**Danio rerio rcvrn3 Recoverin 3**

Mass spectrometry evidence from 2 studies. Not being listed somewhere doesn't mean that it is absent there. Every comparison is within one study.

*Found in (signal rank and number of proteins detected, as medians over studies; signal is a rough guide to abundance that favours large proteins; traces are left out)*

  eye: rank 250 of 1700 (2 studies, 160 to 350)

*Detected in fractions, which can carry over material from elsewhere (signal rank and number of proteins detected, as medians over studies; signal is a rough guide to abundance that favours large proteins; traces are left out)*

  retina photoreceptors, outer segments: rank 220 of 1000 (1 study)

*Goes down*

  whole eyes of adult zebrafish; bbs1 knockout vs wild type: 1.8-fold (n=4)